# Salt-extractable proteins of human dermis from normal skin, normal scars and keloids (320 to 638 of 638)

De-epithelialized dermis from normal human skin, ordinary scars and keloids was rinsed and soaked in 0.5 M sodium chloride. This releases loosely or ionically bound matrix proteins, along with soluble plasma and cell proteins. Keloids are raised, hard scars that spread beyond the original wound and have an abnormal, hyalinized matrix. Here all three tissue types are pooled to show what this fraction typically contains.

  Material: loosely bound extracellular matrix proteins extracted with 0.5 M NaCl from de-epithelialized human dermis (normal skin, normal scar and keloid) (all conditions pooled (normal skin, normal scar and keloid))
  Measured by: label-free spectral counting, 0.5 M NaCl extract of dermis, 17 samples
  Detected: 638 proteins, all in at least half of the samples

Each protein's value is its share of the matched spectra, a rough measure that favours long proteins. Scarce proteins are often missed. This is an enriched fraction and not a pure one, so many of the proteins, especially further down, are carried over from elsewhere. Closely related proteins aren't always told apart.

| rank | gene name | description | abundance (ppm) | usual location |
| --- | --- | --- | --- | --- |
| 320 | ESD | S-formylglutathione hydrolase | 520 | cytoplasm and cytoplasmic vesicle |
| 321 | TXN | Thioredoxin | 520 | nucleus and cytoplasm |
| 322 | RPL18 | Large ribosomal subunit protein eL18 | 520 | cytoplasm and cytosol |
| 323 | CD5L | CD5 antigen-like | 510 | secreted and cytoplasm |
| 324 | S100A11 | Protein S100-A11 | 510 | cytoplasm and nucleus |
| 325 | MDH1 | Malate dehydrogenase, cytoplasmic | 510 | cytoplasm and cytosol |
| 326 | ARCN1 | Coatomer subunit delta | 510 | cytoplasm and Golgi |
| 327 | APOD | Apolipoprotein D | 510 | secreted |
| 328 | DDX17 | Probable ATP-dependent RNA helicase DDX17 | 500 | nucleus and nucleolus |
| 329 | STOM | Stomatin | 490 | cell membrane and cytoplasm |
| 330 | SNRPD3 | Small nuclear ribonucleoprotein Sm D3 | 490 | cytoplasm and cytosol |
| 331 | H3C1 | Histone H3.1 | 490 | nucleus and chromosome |
| 332 | HSPE1 | 10 kDa heat shock protein, mitochondrial | 490 | mitochondrion |
| 333 | THBS1 | Thrombospondin-1 | 490 | secreted and cell surface |
| 334 | LYZ | Lysozyme C | 490 | secreted |
| 335 | CPNE1 | Copine-1 | 480 | nucleus and cytoplasm |
| 336 | APOA2 | Apolipoprotein A-II | 480 | secreted |
| 337 | OLFML1 | Olfactomedin-like protein 1 | 480 | secreted |
| 338 | ANPEP | Aminopeptidase N | 480 | cell membrane |
| 339 | FHL1 | Four and a half LIM domains protein 1 | 480 | cytoplasm and nucleus |
| 340 | PPP1CA | Serine/threonine-protein phosphatase PP1-alpha catalytic subunit | 470 | cytoplasm and nucleus |
| 341 | VDAC2 | Non-selective voltage-gated ion channel VDAC2 | 460 | mitochondrion and membrane |
| 342 | NPEPPS | Puromycin-sensitive aminopeptidase | 460 | cytoplasm and cytosol |
| 343 | OGDH | 2-oxoglutarate dehydrogenase complex component E1 | 460 | mitochondrion and nucleus |
| 344 | DES | Desmin | 460 | cytoplasm and myofibril |
| 345 | DDAH2 | Putative hydrolase DDAH2 | 450 | cytoplasm and mitochondrion |
| 346 | SCARB2 | Lysosome membrane protein 2 | 450 | lysosome |
| 347 | GPNMB | Transmembrane glycoprotein NMB | 450 | cell membrane and melanosome membrane |
| 348 | HEXA | Beta-hexosaminidase subunit alpha | 450 | lysosome |
| 349 | ACAA2 | 3-ketoacyl-CoA thiolase, mitochondrial | 450 | mitochondrion |
| 350 | SRI | Sorcin | 440 | cytoplasm and sarcoplasmic reticulum membrane |
| 351 | KRT16 | Keratin, type I cytoskeletal 16 | 440 |  |
| 352 | IGKV4-1 | Immunoglobulin kappa variable 4-1 | 440 | secreted and cell membrane |
| 353 | LAMP1 | Lysosome-associated membrane glycoprotein 1 | 440 | lysosome and endosome membrane |
| 354 | TALDO1 | Transaldolase | 440 | nucleus and cytoplasm |
| 355 | CAPZA1 | F-actin-capping protein subunit alpha-1 | 430 | cytoplasm and cytoskeleton |
| 356 | PSMA4 | Proteasome subunit alpha type-4 | 430 | cytoplasm and nucleus |
| 357 | HLA-A | HLA class I histocompatibility antigen, A alpha chain | 430 | cell membrane and endoplasmic reticulum |
| 358 | CTSK | Cathepsin K | 430 | lysosome and secreted |
| 359 | JCHAIN | Immunoglobulin J chain | 430 | secreted |
| 360 | SEPTIN7 | Septin-7 | 420 | cytoplasm and chromosome |
| 361 | GPX3 | Glutathione peroxidase 3 | 420 | secreted |
| 362 | LGALS7 | Galectin-7 | 410 | cytoplasm and nucleus |
| 363 | TMED10 | Transmembrane emp24 domain-containing protein 10 | 410 | endoplasmic reticulum and Golgi |
| 364 | HNRNPK | Heterogeneous nuclear ribonucleoprotein K | 410 | cytoplasm and nucleus |
| 365 | KRT6A | Keratin, type II cytoskeletal 6A | 400 |  |
| 366 | MFAP5 | Microfibrillar-associated protein 5 | 400 | secreted and extracellular space |
| 367 | VPS35 | Vacuolar protein sorting-associated protein 35 | 400 | cytoplasm and membrane |
| 368 | C5 | Complement C5 | 400 | secreted and target cell membrane |
| 369 | CD44 | CD44 antigen | 400 | cell membrane and cell projection |
| 370 | RPS9 | Small ribosomal subunit protein uS4 | 390 | cytoplasm and nucleus |
| 371 | SET | Protein SET | 390 | cytoplasm and cytosol |
| 372 | PAFAH1B1 | Platelet-activating factor acetylhydrolase IB subunit beta | 390 | cytoplasm and cytoskeleton |
| 373 | NAGK | N-acetyl-D-glucosamine kinase | 380 |  |
| 374 | ARHGAP1 | Rho GTPase-activating protein 1 | 380 | cytoplasm |
| 375 | UQCRC1 | Cytochrome b-c1 complex subunit 1, mitochondrial | 380 | mitochondrion |
| 376 | C9 | Complement component C9 | 380 | secreted and target cell membrane |
| 377 | PRKCSH | Glucosidase 2 subunit beta | 380 | endoplasmic reticulum |
| 378 | SOD2 | Superoxide dismutase [Mn], mitochondrial | 380 | mitochondrion |
| 379 | PRDX5 | Peroxiredoxin-5, mitochondrial | 380 | mitochondrion and cytoplasm |
| 380 | EEF1G | Elongation factor 1-gamma | 370 |  |
| 381 | IGKV3-20 | Immunoglobulin kappa variable 3-20 | 370 | secreted and cell membrane |
| 382 | MFAP4 | Microfibril-associated glycoprotein 4 | 370 | secreted and extracellular space |
| 383 | ACADVL | Very long-chain specific acyl-CoA dehydrogenase, mitochondrial | 370 | mitochondrion |
| 384 | GLO1 | Lactoylglutathione lyase | 360 |  |
| 385 | VDAC1 | Non-selective voltage-gated ion channel VDAC1 | 360 | mitochondrion and cell membrane |
| 386 | SOD1 | Superoxide dismutase [Cu-Zn] | 350 | cytoplasm and nucleus |
| 387 | CAVIN1 | Caveolae-associated protein 1 | 350 | membrane and caveola |
| 388 | CAPZA2 | F-actin-capping protein subunit alpha-2 | 350 |  |
| 389 | ARHGDIA | Rho GDP-dissociation inhibitor 1 | 350 | cytoplasm |
| 390 | IGKV3-7 | Probable non-functional immunoglobulin kappa variable 3-7 | 350 | secreted and cell membrane |
| 391 | SERPINH1 | Serpin H1 | 340 | endoplasmic reticulum |
| 392 | MPO | Myeloperoxidase | 340 | lysosome |
| 393 | BASP1 | Brain acid soluble protein 1 | 340 | cell membrane and cell projection |
| 394 | ITGAV | Integrin alpha-V | 340 | cell membrane and cell junction |
| 395 | TMSB4X | Thymosin beta-4 | 340 | cytoplasm and cytoskeleton |
| 396 | CD109 | CD109 antigen | 340 | cell membrane |
| 397 | COX6B1 | Cytochrome c oxidase subunit 6B1 | 340 | mitochondrion |
| 398 | ARPC3 | Actin-related protein 2/3 complex subunit 3 | 330 | cytoplasm and cytoskeleton |
| 399 | PRDX3 | Thioredoxin-dependent peroxide reductase, mitochondrial | 330 | mitochondrion and cytoplasm |
| 400 | P0DOX2 | Immunoglobulin alpha-2 heavy chain | 330 | secreted and cell membrane |
| 401 | HLA-B | HLA class I histocompatibility antigen, B alpha chain | 330 | cell membrane and endoplasmic reticulum |
| 402 | TINAGL1 | Tubulointerstitial nephritis antigen-like | 330 | secreted |
| 403 | LRRC15 | Leucine-rich repeat-containing protein 15 | 330 | cell membrane |
| 404 | VPS26A | Vacuolar protein sorting-associated protein 26A | 330 | cytoplasm and endosome membrane |
| 405 | DDX39B | Spliceosome RNA helicase DDX39B | 330 | nucleus and cytoplasm |
| 406 | F2 | Prothrombin | 320 | secreted and extracellular space |
| 407 | GOT2 | Aspartate aminotransferase, mitochondrial | 320 | mitochondrion and cell membrane |
| 408 | ECM1 | Extracellular matrix protein 1 | 320 | secreted and extracellular space |
| 409 | SNRPD2 | Small nuclear ribonucleoprotein Sm D2 | 320 | cytoplasm and cytosol |
| 410 | CAPG | Macrophage-capping protein | 320 | nucleus and cytoplasm |
| 411 | CCT3 | T-complex protein 1 subunit gamma | 320 | cytoplasm |
| 412 | TPT1 | Translationally-controlled tumor protein | 320 | cytoplasm |
| 413 | ATIC | Bifunctional purine biosynthesis protein ATIC | 310 | cytoplasm and cytosol |
| 414 | PSMB4 | Proteasome subunit beta type-4 | 310 | cytoplasm and nucleus |
| 415 | PSMB2 | Proteasome subunit beta type-2 | 310 | cytoplasm and nucleus |
| 416 | CAPNS1 | Calpain small subunit 1 | 310 | cytoplasm and cell membrane |
| 417 | COPG1 | Coatomer subunit gamma-1 | 310 | cytoplasm and Golgi |
| 418 | ALDOC | Fructose-bisphosphate aldolase C | 310 |  |
| 419 | COL5A3 | Collagen alpha-3(V) chain | 310 | secreted and extracellular space |
| 420 | CD9 | CD9 antigen | 310 | cell membrane and membrane |
| 421 | TPM3 | Tropomyosin alpha-3 chain | 300 | cytoplasm and cytoskeleton |
| 422 | HSPD1 | 60 kDa heat shock protein, mitochondrial | 300 | mitochondrion |
| 423 | DDOST | Dolichyl-diphosphooligosaccharide--protein glycosyltransferase 48 kDa subunit | 300 | endoplasmic reticulum |
| 424 | C1QBP | Complement component 1 Q subcomponent-binding protein, mitochondrial | 300 | mitochondrion and nucleus |
| 425 | LRRC59 | Leucine-rich repeat-containing protein 59 | 300 | microsome membrane and endoplasmic reticulum |
| 426 | SNRPB | Small nuclear ribonucleoprotein-associated proteins B and B' | 300 | cytoplasm and cytosol |
| 427 | HNRNPF | Heterogeneous nuclear ribonucleoprotein F | 300 | nucleus and nucleoplasm |
| 428 | SEC13 | Protein SEC13 homolog | 300 | cytoplasmic vesicle and copii-coated vesicle membrane |
| 429 | AKR1C2 | Aldo-keto reductase family 1 member C2 | 300 | cytoplasm and cytosol |
| 430 | PABPC1 | Polyadenylate-binding protein 1 | 300 | cytoplasm and stress granule |
| 431 | CD55 | Complement decay-accelerating factor | 290 | cell membrane and secreted |
| 432 | APEX1 | DNA repair nuclease/redox regulator APEX1 | 290 | nucleus and nucleolus |
| 433 | EIF4A1 | Eukaryotic initiation factor 4A-I | 290 | cytoplasm and perinuclear region |
| 434 | LRG1 | Leucine-rich alpha-2-glycoprotein | 290 | secreted |
| 435 | SRSF2 | Serine/arginine-rich splicing factor 2 | 290 | nucleus and nucleoplasm |
| 436 | TMEM43 | Transmembrane protein 43 | 290 | endoplasmic reticulum and nucleus |
| 437 | IGHV3-7 | Immunoglobulin heavy variable 3-7 | 290 | secreted and cell membrane |
| 438 | PSMB3 | Proteasome subunit beta type-3 | 280 | cytoplasm and nucleus |
| 439 | AP2M1 | AP-2 complex subunit mu | 280 | cell membrane and membrane |
| 440 | IDH1 | Isocitrate dehydrogenase [NADP] cytoplasmic | 280 | cytoplasm and cytosol |
| 441 | HPR | Haptoglobin-related protein | 280 | secreted |
| 442 | EIF5A | Eukaryotic translation initiation factor 5A-1 | 280 | cytoplasm and nucleus |
| 443 | ACO1 | Cytoplasmic aconitate hydratase | 280 | cytoplasm and cytosol |
| 444 | CCN5 | CCN family member 5 | 280 | secreted |
| 445 | CTSB | Cathepsin B | 280 | lysosome and melanosome |
| 446 | CORO1C | Coronin-1C | 280 | cell membrane and cell projection |
| 447 | AP2B1 | AP-2 complex subunit beta | 280 | cell membrane and membrane |
| 448 | HSPA4 | Heat shock 70 kDa protein 4 | 280 | cytoplasm |
| 449 | CKB | Creatine kinase B-type | 270 | cytoplasm and cytosol |
| 450 | IGKV3D-11 | Immunoglobulin kappa variable 3D-11 | 270 | secreted and cell membrane |
| 451 | BLVRB | Flavin reductase (NADPH) | 270 | cytoplasm |
| 452 | PSMA2 | Proteasome subunit alpha type-2 | 270 | cytoplasm and nucleus |
| 453 | DCD | Dermcidin | 270 | secreted and membrane |
| 454 | IGKV2D-28 | Immunoglobulin kappa variable 2D-28 | 270 | secreted and cell membrane |
| 455 | BANF1 | Barrier-to-autointegration factor | 270 | nucleus and chromosome |
| 456 | LMNB2 | Lamin-B2 | 270 | nucleus |
| 457 | MACROH2A1 | Core histone macro-H2A.1 | 270 | nucleus and chromosome |
| 458 | ALDH1A1 | Aldehyde dehydrogenase 1A1 | 270 | cytoplasm and cytosol |
| 459 | SLC25A3 | Solute carrier family 25 member 3 | 270 | mitochondrion |
| 460 | PGD | 6-phosphogluconate dehydrogenase, decarboxylating | 270 | cytoplasm |
| 461 | MAPK1 | Mitogen-activated protein kinase 1 | 260 | cytoplasm and cytoskeleton |
| 462 | SH3BGRL3 | SH3 domain-binding glutamic acid-rich-like protein 3 | 260 | cytoplasm and cytosol |
| 463 | AHSG | Alpha-2-HS-glycoprotein | 260 | secreted |
| 464 | HSD17B10 | 3-hydroxyacyl-CoA dehydrogenase type-2 | 260 | mitochondrion |
| 465 | GNS | N-acetylglucosamine-6-sulfatase | 260 | lysosome |
| 466 | LOX | Protein-lysine 6-oxidase | 260 | secreted and extracellular space |
| 467 | CFHR1 | Complement factor H-related protein 1 | 260 | secreted |
| 468 | CTSC | Dipeptidyl peptidase 1 | 260 | lysosome |
| 469 | CSNK2A1 | Casein kinase II subunit alpha | 250 | nucleus |
| 470 | ENAH | Protein enabled homolog | 250 | cytoplasm and cytoskeleton |
| 471 | RPS18 | Small ribosomal subunit protein uS13 | 250 | cytoplasm |
| 472 | EFEMP1 | EGF-containing fibulin-like extracellular matrix protein 1 | 250 | secreted and extracellular space |
| 473 | TIMP3 | Metalloproteinase inhibitor 3 | 250 | secreted and extracellular space |
| 474 | DBI | Acyl-CoA-binding protein | 250 | endoplasmic reticulum and Golgi |
| 475 | PPP2CA | Serine/threonine-protein phosphatase 2A catalytic subunit alpha isoform | 250 | cytoplasm and nucleus |
| 476 | KRT17 | Keratin, type I cytoskeletal 17 | 250 | cytoplasm |
| 477 | FABP5 | Fatty acid-binding protein 5 | 250 | cytoplasm and nucleus |
| 478 | NME1 | Nucleoside diphosphate kinase A | 250 | cytoplasm and nucleus |
| 479 | PSMA1 | Proteasome subunit alpha type-1 | 250 | cytoplasm and nucleus |
| 480 | FASN | Fatty acid synthase | 250 | cytoplasm and melanosome |
| 481 | TPP1 | Tripeptidyl-peptidase 1 | 240 | lysosome and melanosome |
| 482 | CA2 | Carbonic anhydrase 2 | 240 | cytoplasm and cell membrane |
| 483 | HNRNPA3 | Heterogeneous nuclear ribonucleoprotein A3 | 240 | nucleus |
| 484 | HTRA1 | Serine protease HTRA1 | 240 | cell membrane and secreted |
| 485 | HNRNPA2B1 | Heterogeneous nuclear ribonucleoproteins A2/B1 | 240 | nucleus and nucleoplasm |
| 486 | PNP | Purine nucleoside phosphorylase | 240 | cytoplasm |
| 487 | FBLN5 | Fibulin-5 | 240 | secreted and extracellular space |
| 488 | COL11A1 | Collagen alpha-1(XI) chain | 240 | secreted and extracellular space |
| 489 | HNRNPH3 | Heterogeneous nuclear ribonucleoprotein H3 | 240 | nucleus |
| 490 | PGRMC1 | Membrane-associated progesterone receptor component 1 | 230 | microsome membrane and smooth endoplasmic reticulum membrane |
| 491 | GARS1 | Glycine--tRNA ligase | 230 | cytoplasm and cell projection |
| 492 | NRP1 | Neuropilin-1 | 230 | secreted and mitochondrion |
| 493 | ASAH1 | Acid ceramidase | 230 | lysosome and secreted |
| 494 | OMD | Osteomodulin | 230 | secreted and extracellular space |
| 495 | GRHPR | Glyoxylate reductase/hydroxypyruvate reductase | 230 |  |
| 496 | BLMH | Bleomycin hydrolase | 230 | cytoplasm and cytoplasmic granule |
| 497 | DSG1 | Desmoglein-1 | 230 | cell membrane and cell junction |
| 498 | ST13P4 | Putative protein FAM10A4 | 230 | cytoplasm |
| 499 | NIBAN2 | Protein Niban 2 | 220 | cytoplasm and cytosol |
| 500 | AKR1B1 | Aldo-keto reductase family 1 member B1 | 220 | cytoplasm |
| 501 | MMP14 | Matrix metalloproteinase-14 | 220 | cell membrane and melanosome |
| 502 | GNB2 | Guanine nucleotide-binding protein G(I)/G(S)/G(T) subunit beta-2 | 220 | cytoplasm and perinuclear region |
| 503 | SRSF7 | Serine/arginine-rich splicing factor 7 | 220 | nucleus and cytoplasm |
| 504 | MT-CO2 | Cytochrome c oxidase subunit 2 | 220 | mitochondrion |
| 505 | CRYZ | Quinone oxidoreductase | 220 | cytoplasm |
| 506 | DECR1 | 2,4-dienoyl-CoA reductase [(3E)-enoyl-CoA-producing], mitochondrial | 220 | mitochondrion |
| 507 | THBS2 | Thrombospondin-2 | 220 |  |
| 508 | HLA-DRB1 | HLA class II histocompatibility antigen, DRB1 beta chain | 210 | cell membrane and endoplasmic reticulum |
| 509 | PSMB6 | Proteasome subunit beta type-6 | 210 | cytoplasm and nucleus |
| 510 | IGHV4-34 | Immunoglobulin heavy variable 4-34 | 210 | secreted and cell membrane |
| 511 | SSR4 | Translocon-associated protein subunit delta | 210 | endoplasmic reticulum |
| 512 | IMPDH2 | Inosine-5'-monophosphate dehydrogenase 2 | 210 | cytoplasm and nucleus |
| 513 | RAP1B | Ras-related protein Rap-1b | 210 | cell membrane and cytoplasm |
| 514 | SNRPE | Small nuclear ribonucleoprotein E | 210 | cytoplasm and cytosol |
| 515 | RO60 | RNA-binding protein RO60 | 210 | cytoplasm |
| 516 | GDI1 | Rab GDP dissociation inhibitor alpha | 210 | cytoplasm and Golgi |
| 517 | DSP | Desmoplakin | 210 | cell junction and desmosome |
| 518 | MRC1 | Macrophage mannose receptor 1 | 210 | endosome membrane and cell membrane |
| 519 | PSMB8 | Proteasome subunit beta type-8 | 210 | cytoplasm and nucleus |
| 520 | YWHAG | 14-3-3 protein gamma | 210 | cytoplasm and cytosol |
| 521 | PDCD6 | Programmed cell death protein 6 | 210 | endoplasmic reticulum and cytoplasmic vesicle |
| 522 | ESYT1 | Extended synaptotagmin-1 | 210 | endoplasmic reticulum and cell membrane |
| 523 | AIFM1 | Apoptosis-inducing factor 1, mitochondrial | 200 | mitochondrion and cytoplasm |
| 524 | ANP32A | Acidic leucine-rich nuclear phosphoprotein 32 family member A | 200 | nucleus and cytoplasm |
| 525 | RPS15A | Small ribosomal subunit protein uS8 | 200 | cytoplasm and nucleus |
| 526 | ATP6V1A | V-type proton ATPase catalytic subunit A | 200 | cytoplasm and cytosol |
| 527 | MCAM | Cell surface glycoprotein MUC18 | 200 | membrane |
| 528 | PHB2 | Prohibitin-2 | 200 | mitochondrion and cytoplasm |
| 529 | RAC1 | Ras-related C3 botulinum toxin substrate 1 | 200 | cell membrane and melanosome |
| 530 | C1S | Complement C1s subcomponent | 200 | secreted and cell surface |
| 531 | EHD2 | EH domain-containing protein 2 | 200 | cell membrane and membrane |
| 532 | S100A7 | Protein S100-A7 | 200 | cytoplasm and secreted |
| 533 | CKAP4 | Cytoskeleton-associated protein 4 | 200 | endoplasmic reticulum and cell membrane |
| 534 | HSPB1 | Heat shock protein beta-1 | 190 | cytoplasm and nucleus |
| 535 | C8G | Complement component C8 gamma chain | 190 | secreted and target cell membrane |
| 536 | RHOA | Transforming protein RhoA | 190 | cell membrane and cytoplasm |
| 537 | PI16 | Peptidase inhibitor 16 | 190 | secreted |
| 538 | MYO1D | Unconventional myosin-Id | 190 | cytoplasm and perikaryon |
| 539 | PYGL | Glycogen phosphorylase, liver form | 190 | cytoplasm and cytosol |
| 540 | ILK | Scaffold protein ILK | 190 | cell junction and focal adhesion |
| 541 | MYDGF | Myeloid-derived growth factor | 180 | secreted and endoplasmic reticulum |
| 542 | RPS13 | Small ribosomal subunit protein uS15 | 180 | cytoplasm and nucleus |
| 543 | HPRT1 | Hypoxanthine-guanine phosphoribosyltransferase | 180 | cytoplasm |
| 544 | CTNNA1 | Catenin alpha-1 | 180 | cytoplasm and cytoskeleton |
| 545 | C1QA | Complement C1q subcomponent subunit A | 180 | secreted and cell surface |
| 546 | TARS1 | Threonine--tRNA ligase 1, cytoplasmic | 180 | cytoplasm |
| 547 | SRPX | Sushi repeat-containing protein SRPX | 180 | cell surface |
| 548 | MANF | Mesencephalic astrocyte-derived neurotrophic factor | 180 | secreted and endoplasmic reticulum |
| 549 | XPNPEP1 | Xaa-Pro aminopeptidase 1 | 170 | cytoplasm and cytosol |
| 550 | MNDA | Myeloid cell nuclear differentiation antigen | 170 | nucleus and cytoplasm |
| 551 | SLC25A5 | ADP/ATP translocase 2 | 170 | mitochondrion and membrane |
| 552 | C4A | Complement C4-A | 170 | secreted and synapse |
| 553 | FERMT2 | Fermitin family homolog 2 | 170 | cytoplasm and cell cortex |
| 554 | VWA1 | von Willebrand factor A domain-containing protein 1 | 170 | secreted and extracellular space |
| 555 | ERP44 | Endoplasmic reticulum resident protein 44 | 170 | endoplasmic reticulum |
| 556 | HNRNPUL2 | Heterogeneous nuclear ribonucleoprotein U-like protein 2 | 170 | nucleus |
| 557 | RAB10 | Ras-related protein Rab-10 | 170 | cytoplasmic vesicle membrane and Golgi |
| 558 | EPB41L2 | Band 4.1-like protein 2 | 160 | cytoplasm and cytoskeleton |
| 559 | CRTAP | Cartilage-associated protein | 160 | secreted and extracellular space |
| 560 | GSTM3 | Glutathione S-transferase Mu 3 | 160 | cytoplasm |
| 561 | HNRNPL | Heterogeneous nuclear ribonucleoprotein L | 160 | nucleus and nucleoplasm |
| 562 | MIF | Macrophage migration inhibitory factor | 160 | secreted and cytoplasm |
| 563 | VWA5A | von Willebrand factor A domain-containing protein 5A | 160 |  |
| 564 | RNPEP | Aminopeptidase B | 160 | secreted |
| 565 | TXNL1 | Thioredoxin-like protein 1 | 160 | cytoplasm and nucleus |
| 566 | SFPQ | Splicing factor, proline- and glutamine-rich | 160 | nucleus and cytoplasm |
| 567 | GAA | Lysosomal alpha-glucosidase | 160 | lysosome |
| 568 | GUSB | Beta-glucuronidase | 150 | lysosome |
| 569 | PSMB5 | Proteasome subunit beta type-5 | 150 | cytoplasm and nucleus |
| 570 | LMAN1 | Protein ERGIC-53 | 150 | endoplasmic reticulum and Golgi |
| 571 | RPS2 | Small ribosomal subunit protein uS5 | 150 | cytoplasm and nucleus |
| 572 | PGM2 | Phosphopentomutase | 150 | cytoplasm and cytosol |
| 573 | NIPSNAP3A | Protein NipSnap homolog 3A | 150 | cytoplasm and cytosol |
| 574 | EFTUD2 | 116 kDa U5 small nuclear ribonucleoprotein component | 150 | nucleus |
| 575 | RPL15 | Large ribosomal subunit protein eL15 | 150 | cytoplasm |
| 576 | TXNDC12 | Thioredoxin domain-containing protein 12 | 150 | endoplasmic reticulum |
| 577 | AOX1 | Aldehyde oxidase | 150 | cytoplasm |
| 578 | GSTM4 | Glutathione S-transferase Mu 4 | 150 | cytoplasm |
| 579 | EEA1 | Early endosome antigen 1 | 150 | cytoplasm and early endosome membrane |
| 580 | CDC42 | Cell division control protein 42 homolog | 150 | cell membrane and cytoplasm |
| 581 | CLIC4 | Chloride intracellular channel protein 4 | 150 | cytoplasm and cytoskeleton |
| 582 | PEPD | Xaa-Pro dipeptidase | 150 |  |
| 583 | RPS10 | Small ribosomal subunit protein eS10 | 150 | cytoplasm and nucleus |
| 584 | SLIT3 | Slit homolog 3 protein | 150 | secreted |
| 585 | UGDH | UDP-glucose 6-dehydrogenase | 140 |  |
| 586 | ALDH7A1 | Alpha-aminoadipic semialdehyde dehydrogenase | 140 | cytoplasm and cytosol |
| 587 | PDHB | Pyruvate dehydrogenase E1 component subunit beta, mitochondrial | 140 | mitochondrion |
| 588 | ANP32B | Acidic leucine-rich nuclear phosphoprotein 32 family member B | 140 | nucleus and cytoplasm |
| 589 | CCT4 | T-complex protein 1 subunit delta | 140 | cytoplasm and melanosome |
| 590 | AP2A2 | AP-2 complex subunit alpha-2 | 140 | cell membrane and membrane |
| 591 | GSS | Glutathione synthetase | 140 |  |
| 592 | CNDP2 | Cytosolic non-specific dipeptidase | 140 | cytoplasm |
| 593 | YBX1 | Y-box-binding protein 1 | 140 | cytoplasm and nucleus |
| 594 | CUTA | Protein CutA | 140 |  |
| 595 | DYNC1H1 | Cytoplasmic dynein 1 heavy chain 1 | 140 | cytoplasm and cytoskeleton |
| 596 | TSN | Translin | 130 | cytoplasm and nucleus |
| 597 | IGHV1-46 | Immunoglobulin heavy variable 1-46 | 130 | secreted and cell membrane |
| 598 | ITGBL1 | Integrin beta-like protein 1 | 130 | secreted |
| 599 | RPL22 | Large ribosomal subunit protein eL22 | 130 | cytoplasm |
| 600 | SRP9 | Signal recognition particle 9 kDa protein | 130 | cytoplasm |
| 601 | SYNCRIP | Heterogeneous nuclear ribonucleoprotein Q | 130 | cytoplasm and microsome |
| 602 | ATP5MF | ATP synthase F(0) complex subunit f, mitochondrial | 130 | mitochondrion |
| 603 | UCHL1 | Ubiquitin carboxyl-terminal hydrolase isozyme L1 | 130 | cytoplasm and endoplasmic reticulum |
| 604 | CTSL | Procathepsin L | 130 | lysosome and apical cell membrane |
| 605 | ARHGDIB | Rho GDP-dissociation inhibitor 2 | 130 | cytoplasm and cytosol |
| 606 | HLA-C | HLA class I histocompatibility antigen, C alpha chain | 130 | cell membrane and endoplasmic reticulum |
| 607 | P3H1 | Prolyl 3-hydroxylase 1 | 130 | endoplasmic reticulum and secreted |
| 608 | LMAN2 | Vesicular integral-membrane protein VIP36 | 130 | endoplasmic reticulum and Golgi |
| 609 | EIF2S3 | Eukaryotic translation initiation factor 2 subunit 3 | 120 | cytoplasm and cytosol |
| 610 | SNRPD1 | Small nuclear ribonucleoprotein Sm D1 | 120 | cytoplasm and cytosol |
| 611 | CTSZ | Cathepsin Z | 120 | lysosome |
| 612 | AKR7A2 | Aflatoxin B1 aldehyde reductase member 2 | 120 | mitochondrion and Golgi |
| 613 | RPS14 | Small ribosomal subunit protein uS11 | 120 | cytoplasm and nucleus |
| 614 | LRP2 | Low-density lipoprotein receptor-related protein 2 | 120 | apical cell membrane and endosome lumen |
| 615 | WARS1 | Tryptophan--tRNA ligase, cytoplasmic | 110 | cytoplasm |
| 616 | EIF3B | Eukaryotic translation initiation factor 3 subunit B | 110 | cytoplasm and stress granule |
| 617 | USP14 | Ubiquitin carboxyl-terminal hydrolase 14 | 110 | cytoplasm and cell membrane |
| 618 | PSMB9 | Proteasome subunit beta type-9 | 110 | cytoplasm and nucleus |
| 619 | LBP | Lipopolysaccharide-binding protein | 110 | secreted and cytoplasmic granule membrane |
| 620 | SF3B1 | Splicing factor 3B subunit 1 | 110 | nucleus |
| 621 | PFN2 | Profilin-2 | 110 | cytoplasm and cytoskeleton |
| 622 | ACE | Angiotensin-converting enzyme | 110 | cell membrane and cytoplasm |
| 623 | IGHV3-74 | Immunoglobulin heavy variable 3-74 | 110 | secreted and cell membrane |
| 624 | FKBP1A | Peptidyl-prolyl cis-trans isomerase FKBP1A | 110 | cytoplasm and cytosol |
| 625 | ERAP1 | Endoplasmic reticulum aminopeptidase 1 | 100 | endoplasmic reticulum |
| 626 | GSTM2 | Glutathione S-transferase Mu 2 | 100 | cytoplasm |
| 627 | RPL7A | Large ribosomal subunit protein eL8 | 99 | cytoplasm |
| 628 | KRT34 | Keratin, type I cuticular Ha4 | 95 |  |
| 629 | GYG1 | Glycogenin-1 | 94 | cytoplasm and nucleus |
| 630 | EFEMP2 | EGF-containing fibulin-like extracellular matrix protein 2 | 94 | secreted and extracellular space |
| 631 | PURA | Transcriptional activator protein Pur-alpha | 94 | nucleus |
| 632 | RBP4 | Retinol-binding protein 4 | 91 | secreted |
| 633 | EIF4A3 | Eukaryotic initiation factor 4A-III | 91 | nucleus and cytoplasm |
| 634 | BDH2 | Dehydrogenase/reductase SDR family member 6 | 91 | cytoplasm |
| 635 | PA2G4 | Proliferation-associated protein 2G4 | 91 | cytoplasm and nucleus |
| 636 | C8A | Complement component C8 alpha chain | 90 | secreted and target cell membrane |
| 637 | GNG12 | Guanine nucleotide-binding protein G(I)/G(S)/G(O) subunit gamma-12 | 90 | cell membrane |
| 638 | PSMD1 | 26S proteasome non-ATPase regulatory subunit 1 | 88 |  |